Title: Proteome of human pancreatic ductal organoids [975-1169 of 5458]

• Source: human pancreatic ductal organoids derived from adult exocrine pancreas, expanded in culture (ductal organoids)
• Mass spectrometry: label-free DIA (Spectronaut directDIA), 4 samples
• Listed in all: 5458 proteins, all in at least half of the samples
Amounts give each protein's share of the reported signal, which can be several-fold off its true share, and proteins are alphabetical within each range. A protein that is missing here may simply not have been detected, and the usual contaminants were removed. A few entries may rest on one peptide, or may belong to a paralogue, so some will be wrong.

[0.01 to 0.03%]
• ABRACL, Costars family protein ABRACL [Q9P1F3]
• ACACA, Acetyl-CoA carboxylase 1 [Q13085]
• ACADS, Short-chain specific acyl-CoA dehydrogenase, mitochondrial [P16219]
• ACOT13, Acyl-coenzyme A thioesterase 13 [Q9NPJ3]
• ACSL1, Long-chain-fatty-acid--CoA ligase 1 [P33121]
• ACSL5, Long-chain-fatty-acid--CoA ligase 5 [Q9ULC5]
• ADAM10, Disintegrin and metalloproteinase domain-containing protein 10 [O14672]
• ADD3, Gamma-adducin [Q9UEY8]
• AGPAT2, 1-acyl-sn-glycerol-3-phosphate acyltransferase beta [O15120]
• AGR3, Anterior gradient protein 3 [Q8TD06]
• AIMP2, Aminoacyl tRNA synthase complex-interacting multifunctional protein 2 [Q13155]
• AKR1B1, Aldo-keto reductase family 1 member B1 [P15121]
• AKR1D1, Aldo-keto reductase family 1 member D1 [P51857]
• ALYREF, THO complex subunit 4 [Q86V81]
• AP1G1, AP-1 complex subunit gamma-1 [O43747]
• AP2B1, AP-2 complex subunit beta [P63010]
• AP2M1, AP-2 complex subunit mu [Q96CW1]
• AP3B1, AP-3 complex subunit beta-1 [O00203]
• APOO, MICOS complex subunit MIC26 [Q9BUR5]
• ARL1, ADP-ribosylation factor-like protein 1 [P40616]
• ARPC1B, Actin-related protein 2/3 complex subunit 1B [O15143]
• ARPC5, Actin-related protein 2/3 complex subunit 5 [O15511]
• ASL, Argininosuccinate lyase [P04424]
• ATP13A1, Endoplasmic reticulum transmembrane helix translocase [Q9HD20]
• ATP6V0D1, V-type proton ATPase subunit d 1 [P61421]
• ATXN2L, Ataxin-2-like protein [Q8WWM7]
• BOLA2, BolA-like protein 2 [Q9H3K6]
• BPNT2, Golgi-resident adenosine 3',5'-bisphosphate 3'-phosphatase [Q9NX62]
• BUB3, Mitotic checkpoint protein BUB3 [O43684]
• CACYBP, Calcyclin-binding protein [Q9HB71]
• CAMK2D, Calcium/calmodulin-dependent protein kinase type II subunit delta [Q13557]
• CHCHD3, MICOS complex subunit MIC19 [Q9NX63]
• CHD1L, Chromodomain-helicase-DNA-binding protein 1-like [Q86WJ1]
• CIAPIN1, Anamorsin [Q6FI81]
• CIRBP, Cold-inducible RNA-binding protein [Q14011]
• CLPX, ATP-dependent clpX-like chaperone, mitochondrial [O76031]
• CNN2, Calponin-2 [Q99439]
• COQ5, 2-methoxy-6-polyprenyl-1,4-benzoquinol methylase, mitochondrial [Q5HYK3]
• COX6B1, Cytochrome c oxidase subunit 6B1 [P14854]
• CPNE3, Copine-3 [O75131]
• CPT2, Carnitine O-palmitoyltransferase 2, mitochondrial [P23786]
• CPVL, Probable serine carboxypeptidase CPVL [Q9H3G5]
• CTBS, Di-N-acetylchitobiase [Q01459]
• CYC1, Cytochrome c1, heme protein, mitochondrial [P08574]
• CYCS, Cytochrome c [P99999]
• CYP51A1, Lanosterol 14-alpha demethylase [Q16850]
• DHRS3, Short-chain dehydrogenase/reductase 3 [O75911]
• DIABLO, Diablo IAP-binding mitochondrial protein [Q9NR28]
• DNAJA2, DnaJ homolog subfamily A member 2 [O60884]
• DNAJA3, DnaJ homolog subfamily A member 3, mitochondrial [Q96EY1]
• DNPH1, 5-hydroxymethyl-dUMP N-hydrolase [O43598]
• DPY30, Protein dpy-30 homolog [Q9C005]
• DYNLL1, Dynein light chain 1, cytoplasmic [P63167]
• ECI1, Enoyl-CoA delta isomerase 1, mitochondrial [P42126]
• ECI2, Enoyl-CoA delta isomerase 2 [O75521]
• EDF1, Endothelial differentiation-related factor 1 [O60869]
• EEF1A2, Elongation factor 1-alpha 2 [Q05639]
• EEF1E1, Eukaryotic translation elongation factor 1 epsilon-1 [O43324]
• EFTUD2, 116 kDa U5 small nuclear ribonucleoprotein component [Q15029]
• EHD1, EH domain-containing protein 1 [Q9H4M9]
• EIF3E, Eukaryotic translation initiation factor 3 subunit E [P60228]
• EIF3L, Eukaryotic translation initiation factor 3 subunit L [Q9Y262]
• EIF4B, Eukaryotic translation initiation factor 4B [P23588]
• EMP3, Epithelial membrane protein 3 [P54852]
• ENOPH1, Enolase-phosphatase E1 [Q9UHY7]
• EPS8L2, Epidermal growth factor receptor kinase substrate 8-like protein 2 [Q9H6S3]
• EPS8L3, Epidermal growth factor receptor kinase substrate 8-like protein 3 [Q8TE67]
• ERLIN2, Erlin-2 [O94905]
• ERMP1, Endoplasmic reticulum metallopeptidase 1 [Q7Z2K6]
• FAM3C, Protein FAM3C [Q92520]
• FHL2, Four and a half LIM domains protein 2 [Q14192]
• FKBP11, Peptidyl-prolyl cis-trans isomerase FKBP11 [Q9NYL4]
• GAR1, H/ACA ribonucleoprotein complex subunit 1 [Q9NY12]
• GFM1, Elongation factor G, mitochondrial [Q96RP9]
• GLO1, Lactoylglutathione lyase [Q04760]
• GLRX, Glutaredoxin-1 [P35754]
• GLS, Glutaminase kidney isoform, mitochondrial [O94925]
• GMPPA, Mannose-1-phosphate guanylyltransferase regulatory subunit alpha [Q96IJ6]
• GMPPB, Mannose-1-phosphate guanylyltransferase catalytic subunit beta [Q9Y5P6]
• GNPNAT1, Glucosamine 6-phosphate N-acetyltransferase [Q96EK6]
• GNS, N-acetylglucosamine-6-sulfatase [P15586]
• GPD1L, Glycerol-3-phosphate dehydrogenase 1-like protein [Q8N335]
• GPRC5A, Retinoic acid-induced protein 3 [Q8NFJ5]
• GPS1, COP9 signalosome complex subunit 1 [Q13098]
• GSS, Glutathione synthetase [P48637]
• GTF2I, General transcription factor II-I [P78347]
• HDGF, Hepatoma-derived growth factor [P51858]
• HMGB1, High mobility group protein B1 [P09429]
• HNRNPH3, Heterogeneous nuclear ribonucleoprotein H3 [P31942]
• IDI1, Isopentenyl-diphosphate Delta-isomerase 1 [Q13907]
• ILF2, Interleukin enhancer-binding factor 2 [Q12905]
• KHDRBS1, KH domain-containing, RNA-binding, signal transduction-associated protein 1 [Q07666]
• KIF5B, Kinesin-1 heavy chain [P33176]
• LAMTOR1, Ragulator complex protein LAMTOR1 [Q6IAA8]
• LPCAT4, Lysophospholipid acyltransferase LPCAT4 [Q643R3]
• LRRC47, Leucine-rich repeat-containing protein 47 [Q8N1G4]
• MAP2K3, Dual specificity mitogen-activated protein kinase kinase 3 [P46734]
• MCCC2, Methylcrotonoyl-CoA carboxylase beta chain, mitochondrial [Q9HCC0]
• MCFD2, Multiple coagulation factor deficiency protein 2 [Q8NI22]
• MCM5, DNA replication licensing factor MCM5 [P33992]
• MMUT, Methylmalonyl-CoA mutase, mitochondrial [P22033]
• MPDU1, Mannose-P-dolichol utilization defect 1 protein [O75352]
• MPST, 3-mercaptopyruvate sulfurtransferase [P25325]
• MRPS27, Small ribosomal subunit protein mS27 [Q92552]
• MT-ND1, NADH-ubiquinone oxidoreductase chain 1 [P03886]
• MYL4, Myosin light chain 4 [P12829]
• NCLN, BOS complex subunit NCLN [Q969V3]
• NDUFA13, NADH dehydrogenase [ubiquinone] 1 alpha subcomplex subunit 13 [Q9P0J0]
• NDUFB1, NADH dehydrogenase [ubiquinone] 1 beta subcomplex subunit 1 [O75438]
• NDUFB4, NADH dehydrogenase [ubiquinone] 1 beta subcomplex subunit 4 [O95168]
• NDUFB9, NADH dehydrogenase [ubiquinone] 1 beta subcomplex subunit 9 [Q9Y6M9]
• NME2, Nucleoside diphosphate kinase B [P22392]
• NNT, NAD(P) transhydrogenase, mitochondrial [Q13423]
• NSDHL, Sterol-4-alpha-carboxylate 3-dehydrogenase, decarboxylating [Q15738]
• NUDT21, Cleavage and polyadenylation specificity factor subunit 5 [O43809]
• OCIAD1, OCIA domain-containing protein 1 [Q9NX40]
• OXSR1, Serine/threonine-protein kinase OSR1 [O95747]
• PABPC4, Polyadenylate-binding protein 4 [Q13310]
• PABPN1, Polyadenylate-binding protein 2 [Q86U42]
• PCMT1, Protein-L-isoaspartate(D-aspartate) O-methyltransferase [P22061]
• PDCD10, Programmed cell death protein 10 [Q9BUL8]
• PDLIM5, PDZ and LIM domain protein 5 [Q96HC4]
• PGAM5, Serine/threonine-protein phosphatase PGAM5, mitochondrial [Q96HS1]
• PGM2, Phosphopentomutase [Q96G03]
• PGP, Glycerol-3-phosphate phosphatase [A6NDG6]
• PITRM1, Presequence protease, mitochondrial [Q5JRX3]
• PLIN3, Perilipin-3 [O60664]
• PLS3, Plastin-3 [P13797]
• PNP, Purine nucleoside phosphorylase [P00491]
• PON2, Serum paraoxonase/arylesterase 2 [Q15165]
• PPP2R1A, Serine/threonine-protein phosphatase 2A 65 kDa regulatory subunit A alpha isoform [P30153]
• PREB, Guanine nucleotide-exchange factor SEC12 [Q9HCU5]
• PREP, Prolyl endopeptidase [P48147]
• PRPF40A, Pre-mRNA-processing factor 40 homolog A [O75400]
• PRPF8, Pre-mRNA-processing-splicing factor 8 [Q6P2Q9]
• PSMB3, Proteasome subunit beta type-3 [P49720]
• PSMB4, Proteasome subunit beta type-4 [P28070]
• PSMD4, 26S proteasome non-ATPase regulatory subunit 4 [P55036]
• PSMD6, 26S proteasome non-ATPase regulatory subunit 6 [Q15008]
• PTCD3, Small ribosomal subunit protein mS39 [Q96EY7]
• QSOX1, Sulfhydryl oxidase 1 [O00391]
• RAB11B, Ras-related protein Rab-11B [Q15907]
• RANGAP1, Ran GTPase-activating protein 1 [P46060]
• RBM14, RNA-binding protein 14 [Q96PK6]
• RBM8A, RNA-binding protein 8A [Q9Y5S9]
• RBP1, Retinol-binding protein 1 [P09455]
• RER1, Protein RER1 [O15258]
• RPL3, Large ribosomal subunit protein uL3 [P39023]
• RPS21, Small ribosomal subunit protein eS21 [P63220]
• S100A13, Protein S100-A13 [Q99584]
• SAMM50, Sorting and assembly machinery component 50 homolog [Q9Y512]
• SEC13, Protein SEC13 homolog [P55735]
• SF3B2, Splicing factor 3B subunit 2 [Q13435]
• SF3B6, Splicing factor 3B subunit 6 [Q9Y3B4]
• SFN, 14-3-3 protein sigma [P31947]
• SFXN3, Sideroflexin-3 [Q9BWM7]
• SLC12A2, Solute carrier family 12 member 2 [P55011]
• SLC35B2, Adenosine 3'-phospho 5'-phosphosulfate transporter 1 [Q8TB61]
• SLC67A1, Solute carrier family 67 member A1 [Q96BI1]
• SLIRP, SRA stem-loop-interacting RNA-binding protein, mitochondrial [Q9GZT3]
• SNRNP200, U5 small nuclear ribonucleoprotein 200 kDa helicase [O75643]
• SNRPA1, U2 small nuclear ribonucleoprotein A' [P09661]
• SNU13, NHP2-like protein 1 [P55769]
• SNX9, Sorting nexin-9 [Q9Y5X1]
• SOD2, Superoxide dismutase [Mn], mitochondrial [P04179]
• SORD, Sorbitol dehydrogenase [Q00796]
• SPINK1, Serine protease inhibitor Kazal-type 1 [P00995]
• STX7, Syntaxin-7 [O15400]
• SYNJ2BP, Synaptojanin-2-binding protein [P57105]
• TBL2, Transducin beta-like protein 2 [Q9Y4P3]
• TET2, Methylcytosine dioxygenase TET2 [Q6N021]
• TFG, Protein TFG [Q92734]
• TLN2, Talin-2 [Q9Y4G6]
• TMCO1, Calcium load-activated calcium channel [Q9UM00]
• TMEM43, Transmembrane protein 43 [Q9BTV4]
• TMOD3, Tropomodulin-3 [Q9NYL9]
• TNS4, Tensin-4 [Q8IZW8]
• TOMM22, Mitochondrial import receptor subunit TOM22 homolog [Q9NS69]
• TOMM5, Mitochondrial import receptor subunit TOM5 homolog [Q8N4H5]
• TOP1, DNA topoisomerase 1 [P11387]
• TPD52L2, Tumor protein D54 [O43399]
• TPRN, Taperin [Q4KMQ1]
• TRIOBP, TRIO and F-actin-binding protein [Q9H2D6]
• TRRAP, Transformation/transcription domain-associated protein [Q9Y4A5]
• TSC22D1, TSC22 domain family protein 1 [Q15714]
• TUBB2A, Tubulin beta-2A chain [Q13885]
• UBE2M, NEDD8-conjugating enzyme Ubc12 [P61081]
• UBE2V2, Ubiquitin-conjugating enzyme E2 variant 2 [Q15819]
• UCHL3, Ubiquitin carboxyl-terminal hydrolase isozyme L3 [P15374]
• UFM1, Ubiquitin-fold modifier 1 [P61960]
• UQCR10, Cytochrome b-c1 complex subunit 9 [Q9UDW1]
• VAPB, Vesicle-associated membrane protein-associated protein B/C [O95292]
• VASP, Vasodilator-stimulated phosphoprotein [P50552]
• VPS29, Vacuolar protein sorting-associated protein 29 [Q9UBQ0]
• WARS1, Tryptophan--tRNA ligase, cytoplasmic [P23381]